Guanine nucleotide-binding protein G(I)/G(S)/G(T) subunit beta-2 (A0A481D4T2) in Sus scrofa

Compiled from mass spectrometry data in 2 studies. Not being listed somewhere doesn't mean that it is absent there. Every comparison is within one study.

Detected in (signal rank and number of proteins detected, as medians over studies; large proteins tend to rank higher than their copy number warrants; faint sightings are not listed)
* heart | #460 of 1400 (1 study)
* vocal fold | #890 of 1600 (1 study)
* small intestine submucosa | #860 of 1300 (1 study)